# maf – dTTP/UTP pyrophosphatase in Bacillus subtilis

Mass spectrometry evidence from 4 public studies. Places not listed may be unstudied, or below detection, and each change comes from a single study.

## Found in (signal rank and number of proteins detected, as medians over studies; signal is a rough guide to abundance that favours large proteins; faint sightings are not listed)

- cultured cells — rank 1100 of 1600 (3 studies, 960 to 1100)
- pellicle biofilm — rank 1600 of 2500 (1 study)

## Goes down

- Bacillus subtilis PY79 wild-type cells; 3% ethanol (60 min) vs untreated: 1.6× (n=3)
- Bacillus subtilis PY79 cells with clean deletion of rsbRA-rsbS and all other stressosome components; 3% ethanol (60 min) vs untreated, in stressosome deletion strain: 1.8× (n=3)